hrpA ATP-dependent helicase HrpA in Pseudomonas putida

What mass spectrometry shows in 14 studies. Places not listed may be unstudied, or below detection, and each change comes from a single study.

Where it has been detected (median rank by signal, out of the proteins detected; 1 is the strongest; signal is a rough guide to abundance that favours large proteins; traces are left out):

  cultured cells	no. 650 of 2000 (14 studies, middle half 500 to 840)

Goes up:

  acetate-evolved clone vs parental strain, both grown in 100 mM acetate — genome-reduced Pseudomonas putida KT2440 SEM1.4 cells grown on acetate minimal medium — 2.2x (n=4)
  gacA E197K and fabB L77P double mutant vs parental strain, both grown in 100 mM acetate — genome-reduced Pseudomonas putida KT2440 SEM1.4 cells grown on acetate minimal medium — 2.1x (n=4)

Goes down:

  CRISPRi of PP_0812, PP_4189 vs control strain — Pseudomonas putida KT2440 isoprenol-producing CRISPRi strains — 3.8x (n=3)
  CRISPRi of PP_0813, PP_0815, PP_1317 vs control strain — Pseudomonas putida KT2440 isoprenol-producing CRISPRi strains — 2.6x (n=3)
  CRISPRi PP_0368+PP_0751+PP_4189 vs control strain — Pseudomonas putida KT2440 CRISPRi strains engineered for isoprenol production — 2.4x (n=3)
  CRISPRi PP_0368+PP_0812+PP_4189 vs control strain — Pseudomonas putida KT2440 CRISPRi strains engineered for isoprenol production — 1.8x (n=3)
  CRISPRi PP_0751+PP_0814+PP_4189 vs control strain — Pseudomonas putida KT2440 CRISPRi strains engineered for isoprenol production — 2.6x (n=3)
  CRISPRi PP_0751+PP_0815+PP_4189 vs control strain — Pseudomonas putida KT2440 CRISPRi strains engineered for isoprenol production — 1.8x (n=3); this study has 2 more such comparisons